Homo sapiens GCLM (Glutamate--cysteine ligase regulatory subunit) (entries 1 to 286 of 858)

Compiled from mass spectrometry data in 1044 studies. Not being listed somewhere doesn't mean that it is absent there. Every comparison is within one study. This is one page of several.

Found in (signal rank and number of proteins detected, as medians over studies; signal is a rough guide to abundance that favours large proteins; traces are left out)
- bone marrow reticulocytes [no. 120 of 1700 (1 study)]
- reticulocytes [no. 120 of 1200 (1 study)]
- SCaBER cells [no. 260 of 5400 (1 study)]
- H1944 cells [no. 200 of 2700 (1 study)]
- JHOC-5 cells [no. 360 of 6900 (2 studies, 320 to 410)]
- cholangiocytes [no. 460 of 7500 (1 study)]
- dental pulp stem cells [no. 360 of 4400 (1 study)]
- SNU-475 cells [no. 170 of 1000 (1 study)]
- A549-ACE2 cells (Homo sapiens with Severe acute respiratory syndrome-related coronavirus) [no. 430 of 5700 (1 study)]
- A431/CCKBR cells [no. 340 of 3500 (1 study)]
- vertebra bone marrow [no. 440 of 5400 (1 study)]
- HCCLM3 cells [no. 530 of 5800 (1 study)]
- Huh1 cells [no. 560 of 5900 (2 studies, 200 to 930)]
- UMRC-2 cells [no. 380 of 2400 (1 study)]
- red blood cells [no. 180 of 490 (7 studies, 110 to 220)]
- HEK293T cells (Homo sapiens with Severe acute respiratory syndrome coronavirus 2) [no. 590 of 5200 (1 study)]
- Caki-2 cells [no. 380 of 2100 (2 studies, 200 to 560)]
- blood [no. 260 of 950 (3 studies, 240 to 400)]
- OV81.2 cells [no. 740 of 7200 (1 study)]
- pelvis [no. 670 of 5400 (1 study)]
- MFM223 and MDA-MB-231 cells [no. 760 of 6900 (1 study)]
- vertebra [no. 690 of 5700 (1 study)]
- NCI-H2030 cells [no. 710 of 5600 (2 studies, 610 to 810)]
- intervertebral disc [no. 350 of 1400 (1 study)]
- SQ20B cells [no. 550 of 3200 (1 study)]
- ES-2 cells [no. 670 of 4800 (1 study)]
- A431 cells [no. 780 of 6200 (4 studies, 230 to 3600)]
- LPS141 cells [no. 830 of 6600 (1 study)]
- skull [no. 730 of 5100 (1 study)]
- NCI-H838 cells [no. 580 of 3100 (1 study)]
- HCC1937 cells [no. 660 of 4100 (1 study)]
- LM3 cells [no. 760 of 5300 (1 study)]
- pelvis bone marrow [no. 780 of 5500 (1 study)]
- A549 cells [no. 850 of 6200 (31 studies, middle half 580 to 980)]
- A549 cells (Homo sapiens with Simian adenovirus Y25 with Severe acute respiratory syndrome coronavirus 2) [no. 870 of 6400 (1 study)]
- A-498 cells [no. 810 of 5300 (2 studies, 480 to 1100)]
- glioma stem cells [no. 940 of 7000 (3 studies, 750 to 2400)]
- H4 neuroglioma cells [no. 670 of 3500 (1 study)]
- HUVEC-CS cells [no. 880 of 5900 (1 study)]
- cardiac fibroblasts [no. 740 of 3900 (1 study)]
- differentiated neurons [no. 670 of 3200 (1 study)]
- SNU-387 cells [no. 950 of 6300 (2 studies, 760 to 1100)]
- A549 cells (Homo sapiens with Severe acute respiratory syndrome coronavirus 2) [no. 780 of 4100 (4 studies, 570 to 1000)]
- DU145 cells [no. 970 of 6200 (2 studies, 870 to 1100)]
- CaOV3 cells [no. 880 of 5000 (1 study)]
- pancreatic cancer cells [no. 990 of 6300 (3 studies, 470 to 1100)]
- dermal microvascular endothelial cells [no. 1000 of 6700 (2 studies, 730 to 1300)]
- 1321N1 cells [no. 1300 of 11000 (1 study)]
- IGROV1 cells [no. 940 of 5200 (1 study)]
- A549 cells (Homo sapiens with Influenza A virus) [no. 1100 of 7100 (4 studies, 710 to 1600)]
- AC16 cells [no. 1000 of 6500 (2 studies, 900 to 1200)]
- ACH-3P cells [no. 670 of 2600 (1 study)]
- triple-negative breast cancer cells [no. 630 of 2300 (1 study)]
- Huh7 cells (Homo sapiens with Poliovirus) [no. 560 of 1800 (1 study)]
- Huh7 cells (Homo sapiens with Zika virus) [no. 570 of 1800 (1 study)]
- meibomian gland carcinoma cells [no. 830 of 3800 (1 study)]
- primary hepatocytes [no. 950 of 4900 (3 studies, 910 to 1200)]
- platelets [no. 820 of 3500 (5 studies, 690 to 1400)]
- surgical drain fluid [no. 570 of 1700 (1 study)]
- hTERT RPE-1 cells [no. 1200 of 7100 (3 studies, 700 to 2600)]
- cancer-associated fibroblasts [no. 1100 of 6700 (2 studies, 460 to 1800)]
- BxPC-3 cells [no. 800 of 3300 (3 studies, 800 to 1200)]
- HFFF-TERT fibroblasts (Homo sapiens with human cytomegalovirus) [no. 1100 of 5800 (1 study)]
- U251 cells [no. 1000 of 5400 (3 studies, 1000 to 1100)]
- HEL cells [no. 1100 of 5500 (1 study)]
- HMy2.C1R cells [no. 1300 of 7700 (1 study)]
- lymphoma cell lines [no. 1400 of 9100 (1 study)]
- QBI-293 cells [no. 1300 of 7000 (1 study)]
- EGI-1 cells [no. 1200 of 5800 (1 study)]
- MEG-01 cells [no. 1300 of 7300 (2 studies, 1100 to 1500)]
- A549-hACE2 cells [no. 1200 of 6700 (1 study)]
- EA.hy926 cells [no. 1400 of 7900 (2 studies, 1100 to 1600)]
- skeletal muscle myotubes [no. 920 of 3600 (1 study)]
- A549-hACE2 cells (Homo sapiens with Severe acute respiratory syndrome coronavirus 2) [no. 1300 of 6700 (1 study)]
- MDA-MB-415 cells [no. 990 of 4000 (1 study)]
- HMEC-1 cells [no. 900 of 3300 (1 study)]
- A549 cells (Homo sapiens with Influenza B virus) [no. 1200 of 5300 (1 study)]
- JSQ-3 cells [no. 900 of 3300 (1 study)]
- pericytes [no. 1300 of 6500 (1 study)]
- synovial fibroblasts [no. 1200 of 6000 (1 study)]
- A1847 cells [no. 1100 of 4400 (1 study)]
- fibroblasts (Homo sapiens with human cytomegalovirus) [no. 1300 of 6600 (1 study)]
- neutrophils [no. 930 of 3200 (3 studies, 660 to 1100)]
- mammary epithelial and breast cancer cell lines [no. 1100 of 4300 (1 study)]
- BT40 cells [no. 1100 of 4600 (1 study)]
- glioblastoma cells [no. 1400 of 6800 (4 studies, 1000 to 3200)]
- SK-MEL-28 cells [no. 1700 of 11000 (1 study)]
- SUM159PT cells [no. 1200 of 5600 (5 studies, 710 to 2400)]
- H460 cells [no. 1100 of 4800 (2 studies, 1000 to 1300)]
- vertebral bone marrow [no. 460 of 760 (1 study)]
- coronary artery endothelial cells [no. 1200 of 4700 (3 studies, 810 to 1700)]
- UT-7 cells [no. 1300 of 5900 (1 study)]
- Panc-1 cells [no. 1300 of 5900 (7 studies, 1100 to 2800)]
- dermal fibroblasts [no. 1300 of 5700 (8 studies, middle half 1200 to 1600)]
- imBMEP-A cells [no. 1000 of 3500 (1 study)]
- HEL92.1.7 cells [no. 1300 of 5800 (1 study)]
- skull bone marrow [no. 1100 of 4300 (1 study)]
- BEAS-2B cells [no. 1200 of 5100 (2 studies, 1200 to 1300)]
- HT-1080 cells [no. 1200 of 5000 (5 studies, 740 to 2400)]
- H1299 cells [no. 1500 of 7300 (3 studies, 1400 to 2400)]
- AGS cells [no. 1300 of 5300 (3 studies, 1200 to 1600)]
- BLM cells [no. 1500 of 7700 (1 study)]
- A549-ACE2 cells (Homo sapiens with Severe acute respiratory syndrome coronavirus 2) [no. 1300 of 5700 (3 studies, 430 to 2100)]
- blood neutrophils [no. 1100 of 3900 (8 studies, middle half 970 to 1300)]
- pericytes (Homo sapiens with Human immunodeficiency virus 1 with Severe acute respiratory syndrome coronavirus 2) [no. 1400 of 6500 (1 study)]
- infected red blood cells (Plasmodium falciparum with Homo sapiens) [no. 780 of 1900 (1 study)]
- gingival crevicular fluid (Homo sapiens with microbial community) [no. 880 of 2500 (1 study)]
- KURAMOCHI cells [no. 1300 of 5100 (1 study)]
- H1792 cells [no. 960 of 2900 (1 study)]
- GAMG cells [no. 1500 of 7000 (2 studies, 1100 to 1900)]
- Patu-T cells [no. 950 of 2800 (1 study)]
- BT-20 cells [no. 1400 of 6000 (2 studies, 400 to 2400)]
- Hs 766T cells [no. 880 of 2400 (2 studies, 600 to 1200)]
- pericytes (Homo sapiens with Severe acute respiratory syndrome coronavirus 2) [no. 1500 of 6500 (1 study)]
- LS174T cells [no. 1200 of 4700 (2 studies, 720 to 1800)]
- subcutaneous adipose tissue [no. 1300 of 4800 (2 studies, 1100 to 1500)]
- liver spheroids [no. 1400 of 5900 (1 study)]
- HCC38 cells [no. 570 of 960 (1 study)]
- ACHN cells [no. 1100 of 3400 (1 study)]
- sputum [no. 930 of 2600 (1 study)]
- PSN1 cells [no. 1700 of 8900 (1 study)]
- UM-UC-3 cells [no. 1300 of 5200 (1 study)]
- A549-ACE2 cells [no. 1400 of 5700 (3 studies, 430 to 2400)]
- BJ-5ta cells [no. 1500 of 6400 (1 study)]
- Huh7 cells [no. 1600 of 7200 (11 studies, middle half 1200 to 2600)]
- neuroepithelial stem cells [no. 1100 of 3200 (1 study)]
- thrombus [no. 790 of 1800 (2 studies, 680 to 910)]
- myotubes [no. 1300 of 4800 (1 study)]
- T cells [no. 1200 of 4000 (5 studies, 1100 to 2300)]
- osteosarcoma cells [no. 1600 of 7100 (1 study)]
- pancreatic β-like cell spheroids [no. 930 of 2400 (1 study)]
- articular chondrocytes [no. 1200 of 4000 (2 studies, 490 to 1900)]
- H441 cells [no. 1700 of 7700 (2 studies, 1600 to 1800)]
- lung microvascular endothelial cells [no. 1300 of 4600 (1 study)]
- LN-229 cells [no. 1000 of 2900 (1 study)]
- T-ALL cells [no. 1700 of 7500 (1 study)]
- HepaRG cells [no. 920 of 2200 (3 studies, 910 to 1000)]
- luminal progenitor cells [no. 1500 of 5800 (1 study)]
- hepatocyte spheroids [no. 1100 of 3200 (3 studies, 1100 to 1400)]
- ECRF24 cells [no. 1200 of 3300 (1 study)]
- OVCAR-8 cells [no. 1600 of 6300 (2 studies, 1100 to 2100)]
- OMM2.5 cells [no. 1200 of 3400 (1 study)]
- ML-2 cells [no. 1500 of 5800 (1 study)]
- Caki-1 cells [no. 1100 of 2800 (2 studies, 730 to 1400)]
- Flp-In 293 cells [no. 1800 of 7700 (1 study)]
- perirhinal cortex [no. 1400 of 4900 (1 study)]
- urothelial cells [no. 1800 of 7500 (1 study)]
- blastocyst [no. 1600 of 5800 (1 study)]
- BT-549 cells [no. 1700 of 7000 (3 studies, 1200 to 2000)]
- brain endothelial cells [no. 1900 of 8500 (1 study)]
- OECM-1 cells [no. 1700 of 6700 (1 study)]
- hematopoietic stem cells [no. 1200 of 3500 (1 study)]
- HFFF-TERT fibroblasts (Homo sapiens with Vaccinia virus) [no. 1700 of 6900 (2 studies, 1500 to 2000)]
- SaOS-2 cells [no. 1500 of 5400 (2 studies)]
- MDA-MB-436 cells [no. 840 of 1600 (1 study)]
- iPSC-derived myoblasts [no. 1600 of 5700 (1 study)]
- MCF10A cells [no. 1800 of 7200 (5 studies, 1500 to 4300)]
- KM12L4a cells [no. 1600 of 5600 (1 study)]
- HFFF-TERT fibroblasts [no. 1700 of 6900 (2 studies, 1500 to 2000)]
- U2OS cells [no. 1600 of 5900 (14 studies, middle half 1500 to 2600)]
- K562 cells [no. 1600 of 5900 (23 studies, middle half 1300 to 1900)]
- blood platelets [no. 1100 of 2600 (4 studies, 740 to 2100)]
- neuroblastoma cells [no. 1300 of 3800 (1 study)]
- HCT116 cells [no. 1600 of 5700 (29 studies, middle half 1400 to 1900)]
- Huh7 cells (Homo sapiens with SARS coronavirus) [no. 1700 of 6500 (1 study)]
- MIA PaCa-2 cells [no. 1600 of 6100 (9 studies, middle half 1600 to 2400)]
- LX-2 cells [no. 1800 of 7300 (2 studies, 1600 to 2000)]
- peripheral blood mononuclear cells [no. 1700 of 6100 (4 studies, 1000 to 3200)]
- low-density neutrophils [no. 1200 of 3200 (1 study)]
- QH cells [no. 1300 of 3500 (1 study)]
- CD8+ CAR-T cells [no. 1700 of 6400 (1 study)]
- urothelial cells (Homo sapiens with BK polyomavirus) [no. 1800 of 7500 (1 study)]
- fibroblasts [no. 1800 of 6800 (5 studies, 750 to 3900)]
- HFF-1 cells [no. 1500 of 4700 (4 studies, 1200 to 2300)]
- N/TERT keratinocytes [no. 1500 of 4700 (1 study)]
- RERF-LC-KJ cells [no. 1200 of 3300 (1 study)]
- OVSAHO cells [no. 1500 of 5000 (1 study)]
- H4 cells [no. 1600 of 5100 (1 study)]
- SCC61 cells [no. 1300 of 3300 (1 study)]
- HT-29 cells [no. 1900 of 7500 (5 studies, 1600 to 2100)]
- HEK293A cells [no. 1400 of 4400 (1 study)]
- colon cancer cells [no. 1700 of 6100 (1 study)]
- brain microvascular endothelial cells [no. 1500 of 4900 (5 studies, 1200 to 1600)]
- cultured adipocytes [no. 1700 of 6000 (1 study)]
- brainstem [no. 1400 of 4000 (1 study)]
- PANC-1 and stellate cell co-culture [no. 1000 of 2200 (1 study)]
- Huh7 cells (Homo sapiens with MERS coronavirus) [no. 1800 of 6900 (1 study)]
- kidney endothelial cells [no. 2100 of 8500 (1 study)]
- skin fibroblasts [no. 1400 of 4100 (9 studies, middle half 1100 to 1900)]
- drain fluid [no. 860 of 1500 (1 study)]
- HaCaT cells [no. 1600 of 4900 (6 studies, 940 to 1700)]
- Hs68 cells [no. 770 of 1200 (1 study)]
- OE19 cells [no. 1300 of 3200 (1 study)]
- NCI-H1975 cells [no. 1700 of 5500 (2 studies, 1300 to 2000)]
- THP-1 cells (Homo sapiens with Semliki Forest virus) [no. 1600 of 4900 (1 study)]
- Jurkat cells [no. 1700 of 5900 (18 studies, middle half 1600 to 2100)]
- HEK293T cells [no. 1700 of 5600 (38 studies, middle half 1300 to 2300)]
- foreskin fibroblasts [no. 1200 of 3000 (3 studies, 1100 to 1900)]
- microglia [no. 1900 of 7200 (1 study)]
- MDA-MB-468 cells [no. 1700 of 5600 (5 studies, 1400 to 2700)]
- bone marrow mesenchymal stem cells [no. 1700 of 5500 (2 studies, 1100 to 2300)]
- endothelial colony forming cells [no. 2100 of 8300 (1 study)]
- upper respiratory tract swabs (Homo sapiens with Severe acute respiratory syndrome coronavirus 2) [no. 800 of 1200 (1 study)]
- heart left ventricle [no. 1900 of 6800 (2 studies, 720 to 3000)]
- trophectoderm-like cells [no. 2100 of 8600 (1 study)]
- olfactory bulb [no. 1300 of 3300 (1 study)]
- DKFZ-BT40 cells [no. 1700 of 5600 (1 study)]
- nasal secretions [no. 860 of 1400 (1 study)]
- lung endothelial cells [no. 2100 of 8500 (1 study)]
- KGN cells [no. 1500 of 4100 (3 studies, 1300 to 1700)]
- SK-MEL-239 cells [no. 1600 of 4700 (1 study)]
- SGBS preadipocytes [no. 1200 of 2600 (1 study)]
- DLD-1 cells [no. 1600 of 4600 (7 studies, 1400 to 2500)]
- SK-MEL-2 cells [no. 1900 of 6600 (1 study)]
- Mono-Mac-6 cells [no. 1800 of 6000 (1 study)]
- BeWo b30 cells [no. 1500 of 4000 (1 study)]
- HaCaT cells (Homo sapiens with Human alphaherpesvirus 1) [no. 1800 of 5800 (1 study)]
- LS180 cells [no. 2400 of 11000 (1 study)]
- temporal lobe [no. 1400 of 3800 (1 study)]
- WM-266-4 cells [no. 1200 of 2500 (1 study)]
- A549 cells (Homo sapiens with Human adenovirus C serotype 5) [no. 1800 of 5600 (1 study)]
- skeletal muscle [no. 1300 of 3200 (7 studies, 130 to 2100)]
- pancreatic stellate cells [no. 1500 of 4200 (1 study)]
- HPNE cells [no. 1700 of 4900 (1 study)]
- H292 cells [no. 970 of 1700 (1 study)]
- NCI-H292 cells [no. 1100 of 2000 (1 study)]
- SKM-1 cells [no. 1800 of 6000 (1 study)]
- NCH82 cells [no. 1200 of 2600 (1 study)]
- MM6 cells [no. 1800 of 5900 (1 study)]
- hepatocyte-like cells [no. 1400 of 3300 (1 study)]
- endothelial cells [no. 1600 of 4300 (1 study)]
- umbilical vein endothelial cells [no. 1800 of 5400 (5 studies, 1000 to 2300)]
- A375R cells [no. 1800 of 5600 (1 study)]
- myocardium [no. 1900 of 6000 (1 study)]
- T24 cells [no. 1600 of 4400 (4 studies, 460 to 1800)]
- EBC-1 cells [no. 1700 of 5000 (2 studies, 1400 to 2000)]
- jejunal enterocytes [no. 1900 of 6200 (1 study)]
- MDA-MB-231 cells [no. 1700 of 4700 (34 studies, middle half 1300 to 2200)]
- air-liquid interface bronchial epithelial cultures (Homo sapiens with Rhinovirus C) [no. 1100 of 1900 (1 study)]
- K029A cells [no. 2000 of 6600 (1 study)]
- mural thrombus [no. 1000 of 1700 (1 study)]
- aortic endothelial cells [no. 1900 of 6100 (2 studies, 1700 to 2100)]
- HEK293 Flp-In cells [no. 2300 of 8400 (1 study)]
- Flp-In T-REx 293 cells [no. 2300 of 8300 (1 study)]
- 786-O cells [no. 1100 of 1900 (2 studies, 1000 to 1100)]
- prostate cancer cells [no. 2300 of 8400 (2 studies, 2000 to 2600)]
- mesenchymal stem cells [no. 2000 of 6300 (3 studies, 1500 to 3800)]
- KM12SM cells [no. 2000 of 6700 (1 study)]
- placenta barrier model [no. 2100 of 7000 (1 study)]
- dentate gyrus [no. 1700 of 4900 (1 study)]
- SK-HEP-1 cells [no. 1500 of 3600 (1 study)]
- CHP-212 cells [no. 1100 of 1900 (1 study)]
- LS1034 cells [no. 2200 of 7900 (1 study)]
- bronchial epithelial cells (Homo sapiens with Severe acute respiratory syndrome coronavirus 2) [no. 1800 of 5400 (1 study)]
- SKOV3-IP1 cells [no. 2000 of 6300 (1 study)]
- RCC4 cells [no. 2000 of 6300 (1 study)]
- SUP-T1 cells [no. 1300 of 2700 (2 studies, 1200 to 1500)]
- HEK293 cells [no. 2000 of 6000 (45 studies, middle half 1600 to 2400)]
- RKO cells [no. 1900 of 5600 (8 studies, middle half 1700 to 2300)]
- OCI-AML5 cells [no. 2000 of 5900 (1 study)]
- olfactory mucosa [no. 1500 of 3300 (1 study)]
- intervertebral disc (Homo sapiens with Mycobacterium tuberculosis) [no. 950 of 1400 (1 study)]
- occipital cortex [no. 1600 of 3800 (1 study)]
- glioblastoma stem cells [no. 1500 of 3400 (1 study)]
- blood outgrowth endothelial cells [no. 2400 of 8300 (1 study)]
- SW480 cells [no. 2100 of 6700 (8 studies, middle half 1500 to 2500)]
- activated CD4+ T cells [no. 1500 of 3400 (1 study)]
- MOLT-16 cells [no. 1500 of 3400 (1 study)]
- AC16 cells (Homo sapiens with Severe acute respiratory syndrome coronavirus 2) [no. 1700 of 4400 (1 study)]
- nasal epithelium ALI culture (Homo sapiens with Severe acute respiratory syndrome coronavirus 2) [no. 1700 of 4300 (1 study)]
- osteoblasts [no. 2200 of 7100 (1 study)]
- HFF-1 cells (Homo sapiens with Monkeypox virus) [no. 1400 of 3000 (1 study)]
- HFFF-TERT fibroblasts (Homo sapiens with Human betaherpesvirus 5) [no. 2200 of 7000 (2 studies, 1900 to 2500)]
- bronchial epithelial cells (Homo sapiens with Severe acute respiratory syndrome-related coronavirus) [no. 1900 of 5400 (1 study)]
- LNCaP cells [no. 2000 of 6100 (6 studies, 1600 to 3000)]
- MRC-5 cells (Homo sapiens with Simian adenovirus Y25 with Severe acute respiratory syndrome coronavirus 2) [no. 2000 of 5900 (1 study)]
- THP-1 cells [no. 2000 of 5900 (13 studies, middle half 1900 to 2100)]
- 2-cell embryo [no. 2000 of 6100 (1 study)]
- NCI-H1568 cells [no. 2200 of 7200 (1 study)]
- liver [no. 1800 of 4800 (17 studies, middle half 1700 to 2100)]
- SD-1 cells [no. 2000 of 5700 (1 study)]
- SW1463 cells [no. 2500 of 8600 (1 study)]
- HPB-ALL cells [no. 1500 of 3200 (1 study)]
- ALL-SIL cells [no. 1500 of 3300 (1 study)]
- entorhinal cortex [no. 1800 of 4800 (1 study)]
- skin organoid epidermis [no. 2200 of 7100 (1 study)]